SGTB – Small glutamine rich tetratricopeptide repeat containing beta in Chlorocebus sabaeus

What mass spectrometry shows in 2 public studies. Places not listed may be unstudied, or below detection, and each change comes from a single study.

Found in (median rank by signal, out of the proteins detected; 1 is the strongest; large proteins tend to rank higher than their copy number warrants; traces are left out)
Vero E6 cells (Chlorocebus sabaeus with Severe acute respiratory syndrome coronavirus 2): rank 3900 of 6100 (1 study)
Vero E6 cells: rank 4300 of 6100 (1 study)
COS-7 cells: rank 5000 of 7900 (1 study)